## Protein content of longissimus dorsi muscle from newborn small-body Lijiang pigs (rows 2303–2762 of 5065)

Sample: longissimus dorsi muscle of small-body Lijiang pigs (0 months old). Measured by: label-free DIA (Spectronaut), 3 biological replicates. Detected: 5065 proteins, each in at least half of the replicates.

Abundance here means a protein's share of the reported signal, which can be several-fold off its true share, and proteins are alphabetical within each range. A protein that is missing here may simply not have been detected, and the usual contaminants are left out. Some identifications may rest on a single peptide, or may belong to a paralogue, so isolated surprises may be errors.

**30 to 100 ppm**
• ABRACL (ABRA C-terminal like)
• ANK1 (ankyrin 1)
• COL5A1 (collagen type V alpha 1 chain)
• CUL1 (cullin 1)
• DNAJB6 (DnaJ heat shock protein family (Hsp40) member B6)
• EWSR1 (EWS RNA binding protein 1)
• FXR2 (FMR1 autosomal homolog 2)
• GFM1 (G elongation factor mitochondrial 1)
• HDDC2 (HD domain containing 2)
• MRPS28 (mitochondrial ribosomal protein S28)
• NMNAT3 (nicotinamide nucleotide adenylyltransferase 3)
• OLFML3 (olfactomedin like 3)
• PPP5C (protein phosphatase 5 catalytic subunit)
• PSPH (phosphoserine phosphatase)
• RAB8B (RAB8B, member RAS onco family)
• TTR (transthyretin)

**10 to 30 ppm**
• ABCF3 (ATP binding cassette subfamily F member 3)
• ABLIM1 (actin binding LIM protein 1)
• ACAT2 (acetyl-CoA acetyltransferase 2)
• ACBD3 (acyl-CoA binding domain containing 3)
• ACP1 (Low molecular weight phosphotyrosine protein phosphatase)
• ACP2 (acid phosphatase 2, lysosomal)
• ACSF2 (acyl-CoA synthetase family member 2)
• ACSS3 (acyl-CoA synthetase short chain family member 3)
• ADD1 (adducin 1)
• ADO (2-aminoethanethiol dioxygenase)
• AEBP1 (AE binding protein 1)
• AFM (afamin)
• AHSP (alpha hemoglobin stabilizing protein)
• AIMP2 (aminoacyl tRNA synthetase complex interacting multifunctional protein 2)
• AKT1 (AKT serine/threonine kinase 1)
• ALYREF (Aly/REF export factor)
• ANKFY1 (ankyrin repeat and FYVE domain containing 1)
• ANKRD1 (ankyrin repeat domain 1)
• ANP32E (acidic nuclear phosphoprotein 32 family member E)
• AP4S1 (adaptor related protein complex 4 subunit sigma 1)
• APRT (adenine phosphoribosyltransferase)
• ARAF (A-Raf proto-onco, serine/threonine kinase)
• ARF5 (ADP ribosylation factor 5)
• ARMCX3 (armadillo repeat containing X-linked 3)
• ARPC3 (actin related protein 2/3 complex subunit 3)
• ARPIN (actin related protein 2/3 complex inhibitor)
• ART5 (ADP-ribosyltransferase 5)
• AS3MT (arsenite methyltransferase)
• ASPSCR1 (ASPSCR1 tether for SLC2A4, UBX domain containing)
• ATG9A (autophagy related 9A)
• ATP13A1
• ATP6V1C1 (ATPase H+ transporting V1 subunit C1)
• ATP6V1F (ATPase H+ transporting V1 subunit F)
• ATXN2L (ataxin 2 like)
• B3GAT3 (beta-1,3-glucuronyltransferase 3)
• BAG5 (BAG cochaperone 5)
• BCAP29 (B cell receptor associated protein 29)
• BCKDHA (branched chain keto acid dehydrogenase E1 subunit alpha)
• BLVRA (biliverdin reductase A)
• BPGM (bisphosphoglycerate mutase)
• BUB3 (BUB3 mitotic checkpoint protein)
• C19orf25 (chromosome 2 C19orf25 homolog)
• C8G (complement C8 gamma chain)
• C9orf78 (chromosome 1 C9orf78 homolog)
• CALCOCO2 (calcium binding and coiled-coil domain 2)
• CARHSP1 (calcium regulated heat stable protein 1)
• CARNMT1 (carnosine N-methyltransferase 1)
• CASP3 (caspase 3)
• CBX1 (chromobox 1)
• CBX3 (chromobox 3)
• CBX5 (chromobox 5)
• CCDC117 (coiled-coil domain containing 117)
• CCDC22 (coiled-coil domain containing 22)
• CCDC47 (coiled-coil domain containing 47)
• CCDC50 (coiled-coil domain containing 50)
• CCDC88C (coiled-coil domain containing 88C)
• CD109 (CD109 molecule)
• CD81 (CD81 molecule)
• CD9 (CD9 molecule)
• CDC42EP1 (CDC42 effector protein 1)
• CDK5RAP3 (CDK5 regulatory subunit associated protein 3)
• CHCHD6 (coiled-coil-helix-coiled-coil-helix domain containing 6)
• CHD4 (chromodomain helicase DNA binding protein 4)
• CHID1 (chitinase domain containing 1)
• CHKB (choline kinase beta)
• CHP1 (calcineurin like EF-hand protein 1)
• CLIC2 (chloride intracellular channel 2)
• CNOT9 (CCR4-NOT transcription complex subunit 9)
• CNRIP1 (cannabinoid receptor interacting protein 1)
• CNTFR (ciliary neurotrophic factor receptor)
• COLGALT1 (collagen beta(1-O)galactosyltransferase 1)
• COMMD7 (COMM domain containing 7)
• COMMD9 (COMM domain containing 9)
• COMTD1 (catechol-O-methyltransferase domain containing 1)
• COPG2 (COPI coat complex subunit gamma 2)
• COX4I2 (cytochrome c oxidase subunit 4I2)
• CPNE1 (copine 1)
• CPOX (coproporphyrinogen oxidase)
• CPSF6 (cleavage and polyadenylation specific factor 6)
• CREB1 (cAMP responsive element binding protein 1)
• CRK (CRK proto-oncogene, adaptor protein)
• CRYM (crystallin mu)
• CSNK1D (casein kinase 1 delta)
• CSPG4 (chondroitin sulfate proteoglycan 4)
• CTNNA1 (catenin alpha 1)
• CTNNB1 (catenin beta 1)
• CTSZ (cathepsin Z)
• CUL3 (cullin 3)
• CYFIP2 (cytoplasmic FMR1 interacting protein 2)
• DAP3 (death associated protein 3)
• DCAF6 (DDB1 and CUL4 associated factor 6)
• DCAF7 (DDB1 and CUL4 associated factor 7)
• DCTN4 (Dynactin subunit 4)
• DDA1 (DET1 and DDB1 associated 1)
• DDX23 (DEAD-box helicase 23)
• DHRS11 (dehydrogenase/reductase 11)
• DHTKD1 (dehydrogenase E1 and transketolase domain containing 1)
• DIAPH1 (diaphanous related formin 1)
• DIS3L2 (DIS3 like 3'-5' exoribonuclease 2)
• DLG1 (discs large MAGUK scaffold protein 1)
• DNAAF5 (dynein axonemal assembly factor 5)
• DNAJB2 (DnaJ heat shock protein family (Hsp40) member B2)
• DNAJC19 (DnaJ heat shock protein family (Hsp40) member C19)
• DNASE1L1 (deoxyribonuclease 1 like 1)
• DUSP23 (dual specificity phosphatase 23)
• DUSP29 (dual specificity phosphatase 29)
• ECSIT (ECSIT signaling integrator)
• EIF1AX (eukaryotic translation initiation factor 1A X-linked)
• EIF3M (eukaryotic translation initiation factor 3 subunit M)
• EIF4G3 (eukaryotic translation initiation factor 4 gamma 3)
• EIF5B (eukaryotic translation initiation factor 5B)
• ELP1 (elongator acetyltransferase complex subunit 1)
• EMC2 (ER membrane protein complex subunit 2)
• EMC3 (ER membrane protein complex subunit 3)
• EMILIN2 (elastin microfibril interfacer 2)
• EMILIN3 (elastin microfibril interfacer 3)
• ENG (endoglin)
• ENOPH1 (enolase-phosphatase 1)
• ENSSSCP00000002694.5
• ENSSSCP00000004409.4
• ENSSSCP00000005995.4 (actin related protein 2/3 complex subunit 5 like)
• ENSSSCP00000006390.2 (N-terminal glutamine amidase 1)
• ENSSSCP00000010777.2
• ENSSSCP00000011058.3
• ENSSSCP00000012908.6
• ENSSSCP00000014875.5 (guanylate kinase 1)
• ENSSSCP00000015495.4
• ENSSSCP00000017534.4
• ENSSSCP00000020042.1
• ENSSSCP00000020127.3
• ENSSSCP00000021611.3 (SRSF protein kinase 3)
• ENSSSCP00000023277.4 (ladinin 1)
• ENSSSCP00000025027.3 (chromosome 6 C1orf50 homolog)
• ENSSSCP00000025461.3
• ENSSSCP00000026521.2 (UBX domain protein 7)
• ENSSSCP00000027781.3 (immunoglobulin like and fibronectin type III domain containing 1)
• ENSSSCP00000031657.2
• ENSSSCP00000033357.1
• ENSSSCP00000034497.1
• ENSSSCP00000036848.3 (CUGBP Elav-like family member 2)
• ENSSSCP00000037690.1 (cytochrome c oxidase assembly factor COX20)
• ENSSSCP00000039420.2 (methyltransferase like 7A)
• ENSSSCP00000041972.3
• ENSSSCP00000042522.3
• ENSSSCP00000044154.2
• ENSSSCP00000052033.2
• ENSSSCP00000057814.3
• ENSSSCP00000058606.1 (mitochondrial ribosomal protein L42)
• ENSSSCP00000060009.1
• ENSSSCP00000060053.2
• ENSSSCP00000068465.2
• ENSSSCP00000069687.2
• ENSSSCP00000070684.1 (G protein subunit gamma 2)
• ENSSSCP00000075116.1
• ENSSSCP00000077573.1
• ENSSSCP00000077636.1 (eukaryotic translation initiation factor 3 subunit I)
• ENSSSCP00000077678.1
• ENSSSCP00000080070.1
• EPS15 (epidermal growth factor receptor pathway substrate 15)
• ERAP1 (endoplasmic reticulum aminopeptidase 1)
• ERGIC1 (endoplasmic reticulum-golgi intermediate compartment 1)
• ERI3 (ERI1 exoribonuclease family member 3)
• FAAH (fatty acid amide hydrolase)
• FAM114A2 (family with sequence similarity 114 member A2)
• FBXO7 (F-box protein 7)
• FHIT (fragile histidine triad diadenosine triphosphatase)
• FILIP1 (filamin A interacting protein 1)
• FKBP11 (FKBP prolyl isomerase 11)
• FNTA (farnesyltransferase, CAAX box, alpha)
• FREM2 (FRAS1 related extracellular matrix 2)
• FUBP3 (far upstream element binding protein 3)
• FUNDC1 (FUN14 domain containing 1)
• GADD45GIP1 (GADD45G interacting protein 1)
• GBA1 (glucosylceramidase beta)
• GBF1 (golgi brefeldin A resistant guanine nucleotide exchange factor 1)
• GFPT1 (glutamine--fructose-6-phosphate transaminase 1)
• GNAQ (Guanine nucleotide-binding protein G(q) subunit alpha)
• GNB4 (G protein subunit beta 4)
• GNG7 (G protein subunit gamma 7)
• GOLT1B (golgi transport 1B)
• GOSR2 (golgi SNAP receptor complex member 2)
• GPX1 (glutathione peroxidase 1)
• GPX7 (glutathione peroxidase 7)
• GSS (glutathione synthetase)
• GTF2A1 (ral transcription factor IIA subunit 1)
• GUCY1B1 (guanylate cyclase 1 soluble subunit beta 1)
• H2AC25 (H2A.W histone)
• H6PD (hexose-6-phosphate dehydrogenase/glucose 1-dehydrogenase)
• HAPLN3 (hyaluronan and proteoglycan link protein 3)
• HDAC2 (histone deacetylase 2)
• HDDC3 (HD domain containing 3)
• HDGFL3 (HDGF like 3)
• HECTD1 (HECT domain E3 ubiquitin protein ligase 1)
• HGS (hepatocyte growth factor-regulated tyrosine kinase substrate)
• HIGD1A (HIG1 hypoxia inducible domain family member 1A)
• HIKESHI (heat shock protein nuclear import factor hikeshi)
• HNRNPUL1 (heteroous nuclear ribonucleoprotein U like 1)
• HOOK3 (hook microtubule tethering protein 3)
• HSD17B12 (hydroxysteroid 17-beta dehydrogenase 12)
• HSPA12A (heat shock protein family A (Hsp70) member 12A)
• HSPA14 (heat shock protein family A (Hsp70) member 14)
• HSPBP1 (HSPA (Hsp70) binding protein 1)
• HYPK (huntingtin interacting protein K)
• IAH1 (isoamyl acetate hydrolyzing esterase 1 (putative))
• IDI1 (isopentenyl-diphosphate delta isomerase 1)
• IER3IP1 (immediate early response 3 interacting protein 1)
• IGF2BP2 (insulin like growth factor 2 mRNA binding protein 2)
• IGHM (immunoglobulin heavy constant mu)
• IK (IK cytokine)
• ILKAP (ILK associated serine/threonine phosphatase)
• IRF2BP2 (interferon regulatory factor 2 binding protein 2)
• ISCA2 (iron-sulfur cluster assembly 2)
• JPT2 (Jupiter microtubule associated homolog 2)
• JUN (Jun proto-oncogene, AP-1 transcription factor subunit)
• KCNJ11 (potassium inwardly rectifying channel subfamily J member 11)
• KNG1 (kininogen 1)
• KPNA1 (karyopherin subunit alpha 1)
• KRT8 (keratin 8)
• LACTB2 (lactamase beta 2)
• LAMA5 (laminin subunit alpha 5)
• LAMP1 (lysosomal associated membrane protein 1)
• LARP1 (La ribonucleoprotein 1, translational regulator)
• LARP7 (La ribonucleoprotein 7, transcriptional regulator)
• LBR (lamin B receptor)
• LCP1 (lymphocyte cytosolic protein 1)
• LGALS3 (galectin 3)
• LHPP (phospholysine phosphohistidine inorganic pyrophosphate phosphatase)
• LIMA1 (LIM domain and actin binding 1)
• LRRC39 (leucine rich repeat containing 39)
• LSM2 (LSM2 homolog, U6 small nuclear RNA and mRNA degradation associated)
• LTF (lactotransferrin)
• LUC7L2 (LUC7 like 2, pre-mRNA splicing factor)
• LYVE1 (lymphatic vessel endothelial hyaluronan receptor 1)
• MAGT1 (magnesium transporter 1)
• MAP2K4 (mitogen-activated protein kinase kinase 4)
• MAPRE3 (microtubule associated protein RP/EB family member 3)
• MBLAC1 (metallo-beta-lactamase domain containing 1)
• MBNL1 (muscleblind like splicing regulator 1)
• ME1 (malic enzyme 1)
• ME3 (malic enzyme 3)
• MEF2D (myocyte enhancer factor 2D)
• METAP1 (methionyl aminopeptidase 1)
• MFF (mitochondrial fission factor)
• MGLL (monoglyceride lipase)
• MICAL1 (microtubule associated monooxygenase, calponin and LIM domain containing 1)
• MIX23 (mitochondrial matrix import factor 23)
• MLF1 (myeloid leukemia factor 1)
• MRC2 (mannose receptor C type 2)
• MROH1 (maestro heat like repeat family member 1)
• MRPL18 (mitochondrial ribosomal protein L18)
• MRPL19 (mitochondrial ribosomal protein L19)
• MRPL37 (mitochondrial ribosomal protein L37)
• MRPL43 (mitochondrial ribosomal protein L43)
• MRPL47 (mitochondrial ribosomal protein L47)
• MRPL49 (mitochondrial ribosomal protein L49)
• MRPS14 (mitochondrial ribosomal protein S14)
• MRPS18A (mitochondrial ribosomal protein S18A)
• MRPS6 (mitochondrial ribosomal protein S6)
• MRPS9 (mitochondrial ribosomal protein S9)
• MRRF (mitochondrial ribosome recycling factor)
• MSL1 (MSL complex subunit 1)
• MTCH1 (mitochondrial carrier 1)
• MTHFD2 (methylenetetrahydrofolate dehydrogenase (NADP+ dependent) 2, methenyltetrahydrofolate cyclohydrolase)
• MTHFR (methylenetetrahydrofolate reductase)
• MTX1 (metaxin 1)
• MVD (mevalonate diphosphate decarboxylase)
• MYCBP (MYC binding protein)
• MYG1 (MYG1 exonuclease)
• MYLK (myosin light chain kinase)
• MYOC (myocilin)
• MYOF (myoferlin)
• NAA10 (N-alpha-acetyltransferase 10, NatA catalytic subunit)
• NAA50 (N-alpha-acetyltransferase 50, NatE catalytic subunit)
• NAGA (alpha-N-acetylgalactosaminidase)
• NAGLU (N-acetyl-alpha-glucosaminidase)
• NCBP1 (nuclear cap binding protein subunit 1)
• NCLN (nicalin)
• NDUFAF3 (NADH:ubiquinone oxidoreductase complex assembly factor 3)
• NDUFAF7 (NADH:ubiquinone oxidoreductase complex assembly factor 7)
• NECAP1 (NECAP endocytosis associated 1)
• NEFH (neurofilament heavy chain)
• NEK9 (NIMA related kinase 9)
• NFS1 (NFS1 cysteine desulfurase)
• NFYB (nuclear transcription factor Y subunit beta)
• NFYC (nuclear transcription factor Y subunit gamma)
• NIT1 (nitrilase 1)
• NOP10 (NOP10 ribonucleoprotein)
• NOP56 (NOP56 ribonucleoprotein)
• NOVA2 (NOVA alternative splicing regulator 2)
• NPTN (neuroplastin)
• NR2C2 (nuclear receptor subfamily 2 group C member 2)
• NRCAM (neuronal cell adhesion molecule)
• NRP1 (neuropilin 1)
• NSDHL (NAD(P) dependent steroid dehydrogenase-like)
• NT5C2 (5'-nucleotidase, cytosolic II)
• NT5E (5'-nucleotidase ecto)
• NTMT1 (N-terminal Xaa-Pro-Lys N-methyltransferase 1)
• NUDT14 (nudix hydrolase 14)
• NUDT19 (nudix hydrolase 19)
• NUDT2 (Bis(5'-nucleosyl)-tetraphosphatase [asymmetrical])
• NUDT9 (nudix hydrolase 9)
• NUP210 (nucleoporin 210)
• NUP85 (nucleoporin 85)
• OBSL1 (obscurin like cytoskeletal adaptor 1)
• PADI2 (peptidyl arginine deiminase 2)
• PAIP1 (poly(A) binding protein interacting protein 1)
• PALMD (palmdelphin)
• PCP4L1 (Purkinje cell protein 4 like 1)
• PDCD10 (programmed cell death 10)
• PDK3 (pyruvate dehydrogenase kinase 3)
• PDXDC1 (pyridoxal dependent decarboxylase domain containing 1)
• PFKFB2 (6-phosphofructo-2-kinase/fructose-2,6-biphosphatase 2)
• PFKP (phosphofructokinase, platelet)
• PGLYRP1 (peptidoglycan recognition protein 1)
• PHF5A (PHD finger protein 5A)
• PHLDB1 (pleckstrin homology like domain family B member 1)
• PIP4K2A (phosphatidylinositol-5-phosphate 4-kinase type 2 alpha)
• PLD3 (phospholipase D family member 3)
• PLPP7 (phospholipid phosphatase 7 (inactive))
• PLXDC2 (plexin domain containing 2)
• PNPLA2 (patatin like phospholipase domain containing 2)
• PNPT1 (polyribonucleotide nucleotidyltransferase 1)
• POGLUT1 (protein O-glucosyltransferase 1)
• POGZ (pogo transposable element derived with ZNF domain)
• POLDIP2 (DNA polymerase delta interacting protein 2)
• POLR1C (RNA polymerase I and III subunit C)
• PPIC (peptidylprolyl isomerase C)
• PPIH (peptidylprolyl isomerase H)
• PPM1F (protein phosphatase, Mg2+/Mn2+ dependent 1F)
• PPP1R14C (protein phosphatase 1 regulatory inhibitor subunit 14C)
• PPP1R3B (protein phosphatase 1 regulatory subunit 3B)
• PPP1R8 (protein phosphatase 1 regulatory subunit 8)
• PPP2CB (protein phosphatase 2 catalytic subunit beta)
• PPP2R3A (protein phosphatase 2 regulatory subunit B''alpha)
• PPP2R5E (protein phosphatase 2 regulatory subunit B'epsilon)
• PRKAR2B (protein kinase cAMP-dependent type II regulatory subunit beta)
• PRPF4B (pre-mRNA processing factor 4B)
• PRPF8 (pre-mRNA processing factor 8)
• PRPSAP2 (phosphoribosyl pyrophosphate synthetase associated protein 2)
• PRRC1 (proline rich coiled-coil 1)
• PRRC2C (proline rich coiled-coil 2C)
• PSAT1 (phosphoserine aminotransferase 1)
• PTCD3 (pentatricopeptide repeat domain 3)
• PTDSS2 (phosphatidylserine synthase 2)
• PTPN11 (protein tyrosine phosphatase non-receptor type 11)
• PTX3 (pentraxin 3)
• RAD50 (RAD50 double strand break repair protein)
• RANBP3 (RAN binding protein 3)
• RAP1GDS1 (Rap1 GTPase-GDP dissociation stimulator 1)
• RDH13 (retinol dehydrogenase 13)
• RER1 (retention in endoplasmic reticulum sorting receptor 1)
• RETN (resistin)
• RETREG1 (reticulophagy regulator 1)
• RRAGA (Ras related GTP binding A)
• SAE1 (SUMO1 activating enzyme subunit 1)
• SART3 (spliceosome associated factor 3, U4/U6 recycling protein)
• SCN4A (sodium voltage-gated channel alpha subunit 4)
• SDCBP (syndecan binding protein)
• SDHAF4 (succinate dehydrogenase complex assembly factor 4)
• SEC61B (SEC61 translocon subunit beta)
• SEC62 (SEC62 homolog, preprotein translocation factor)
• SEC63 (SEC63 homolog, protein translocation regulator)
• SETD3 (SET domain containing 3, actin histidine methyltransferase)
• SF3B5 (splicing factor 3b subunit 5)
• SGPL1 (sphingosine-1-phosphate lyase 1)
• SH3GL1 (SH3 domain containing GRB2 like 1, endophilin A2)
• SLC25A1 (solute carrier family 25 member 1)
• SLC41A3 (solute carrier family 41 member 3)
• SLC9A3R2 (SLC9A3 regulator 2)
• SLK (STE20 like kinase)
• SLTM (SAFB like transcription modulator)
• SMARCA5 (SWI/SNF related, matrix associated, actin dependent regulator of chromatin, subfamily a, member 5)
• SMC1A (structural maintenance of chromosomes 1A)
• SMDT1 (single-pass membrane protein with aspartate rich tail 1)
• SMNDC1 (survival motor neuron domain containing 1)
• SMUG1 (single-strand-selective monofunctional uracil-DNA glycosylase 1)
• SNCG (synuclein gamma)
• SNRNP70 (small nuclear ribonucleoprotein U1 subunit 70)
• SNW1 (SNW domain containing 1)
• SNX18 (sorting nexin 18)
• SNX9 (sorting nexin 9)
• SREK1 (splicing regulatory glutamic acid and lysine rich protein 1)
• SRPRB (SRP receptor subunit beta)
• SRPX2 (sushi repeat containing protein X-linked 2)
• SRSF5 (serine and arginine rich splicing factor 5)
• SRSF9 (serine and arginine rich splicing factor 9)
• ST3GAL1 (ST3 beta-galactoside alpha-2,3-sialyltransferase 1)
• STAT3 (signal transducer and activator of transcription 3)
• STAT5B (signal transducer and activator of transcription 5B)
• STAU1 (staufen double-stranded RNA binding protein 1)
• STAU2 (staufen double-stranded RNA binding protein 2)
• STX12 (syntaxin 12)
• STX4 (syntaxin 4)
• SUMO1 (Small ubiquitin-related modifier 1)
• SWAP70 (switching B cell complex subunit SWAP70)
• TBCD (tubulin folding cofactor D)
• TBRG4 (transforming growth factor beta regulator 4)
• TCEA1 (transcription elongation factor A1)
• TGFB1I1 (transforming growth factor beta 1 induced transcript 1)
• THRAP3 (thyroid hormone receptor associated protein 3)
• THUMPD1 (THUMP domain containing 1)
• TIMM21 (translocase of inner mitochondrial membrane 21)
• TIMM8B (translocase of inner mitochondrial membrane 8 homolog B)
• TMBIM6 (transmembrane BAX inhibitor motif containing 6)
• TMEM143 (transmembrane protein 143)
• TMEM186 (transmembrane protein 186)
• TMEM223 (transmembrane protein 223)
• TMEM70 (transmembrane protein 70)
• TMX4 (thioredoxin related transmembrane protein 4)
• TNPO2 (transportin 2)
• TOM1L2 (target of myb1 like 2 membrane trafficking protein)
• TOMM7 (Mitochondrial import receptor subunit TOM7 homolog)
• TP53RK (TP53 regulating kinase)
• TPPP (tubulin polymerization promoting protein)
• TRAPPC5 (trafficking protein particle complex subunit 5)
• TSC22D4 (TSC22 domain family member 4)
• TTC4 (tetratricopeptide repeat domain 4)
• TTC9 (tetratricopeptide repeat domain 9)
• TXNL4A (thioredoxin like 4A)
• UAP1L1 (UDP-N-acetylglucosamine pyrophosphorylase 1 like 1)
• UBAP2L (ubiquitin associated protein 2 like)
• UBE2Z (ubiquitin conjugating enzyme E2 Z)
• UBL5 (ubiquitin like 5)
• UBTD1 (ubiquitin domain containing 1)
• UBTF (upstream binding transcription factor)
• UBXN4 (UBX domain protein 4)
• UCHL1 (Ubiquitin carboxyl-terminal hydrolase isozyme L1)
• USP10 (ubiquitin specific peptidase 10)
• USP9X (ubiquitin specific peptidase 9 X-linked)
• VARS2 (valyl-tRNA synthetase 2, mitochondrial)
• VKORC1 (vitamin K epoxide reductase complex subunit 1)
• VPS13C (vacuolar protein sorting 13 homolog C)
• VPS36 (vacuolar protein sorting 36 homolog)
• VWA8 (von Willebrand factor A domain containing 8)
• WASF2 (WASP family member 2)
• WASHC4 (WASH complex subunit 4)
• WDR44 (WD repeat domain 44)
• WDR82 (WD repeat domain 82)
• WIPI2 (WD repeat domain, phosphoinositide interacting 2)
• XPO5 (exportin 5)
• YAP1 (Yes1 associated transcriptional regulator)
• YIF1B (Yip1 interacting factor homolog B, membrane trafficking protein)
• YIPF5 (Yip1 domain family member 5)
• ZRANB2 (zinc finger RANBP2-type containing 2)